ORMDL2 (ORM1-like protein), Sus scrofa

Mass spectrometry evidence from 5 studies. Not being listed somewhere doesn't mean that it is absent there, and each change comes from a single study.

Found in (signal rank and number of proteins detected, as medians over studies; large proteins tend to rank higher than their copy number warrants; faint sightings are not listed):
breast: #1200 of 2200 (1 study)
lung: #2000 of 6100 (1 study)
endometrium: #2500 of 5100 (1 study)
anterior pituitary cells: #3300 of 6400 (1 study)
pancreatic ductal organoids: #5600 of 8300 (1 study)